XP_005661458.2 NADH dehydrogenase, Sus scrofa

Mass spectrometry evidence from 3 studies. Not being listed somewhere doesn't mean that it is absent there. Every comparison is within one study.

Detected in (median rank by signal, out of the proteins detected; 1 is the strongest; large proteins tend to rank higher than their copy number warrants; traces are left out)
  heart [#390 of 1300 (2 studies, 260 to 510)]
  skeletal muscle (thigh) [#490 of 1700 (1 study)]
  biceps femoris muscle [#420 of 910 (1 study)]
  skeletal muscle (upper arm) [#560 of 1600 (1 study)]
  skeletal muscle [#630 of 1800 (2 studies, 580 to 670)]
  triceps brachii muscle [#460 of 950 (1 study)]
  muscle satellite cells [#1800 of 2700 (1 study)]

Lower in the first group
  DMD exon 52 deletion vs wild type, younger than 1 week, in skeletal muscle of domestic pigs: 2.2× (n=4)